# Chromodomain-helicase-DNA-binding protein 8 (chd8) in Danio rerio [A0A8M9QGD7]

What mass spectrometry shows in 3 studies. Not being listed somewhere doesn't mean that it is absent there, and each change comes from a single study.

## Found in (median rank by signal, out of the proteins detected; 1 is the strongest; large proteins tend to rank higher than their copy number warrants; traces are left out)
* embryo  #2300 of 7700 (1 study)
* PAC2 cells  #3700 of 6400 (1 study)
* larval trunk  #4700 of 6800 (1 study)

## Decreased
* zebrafish PAC2 embryonic cell line cultured cells | day 28 (late stationary phase) vs day 4 (early exponential phase) | 1.6× (n=3)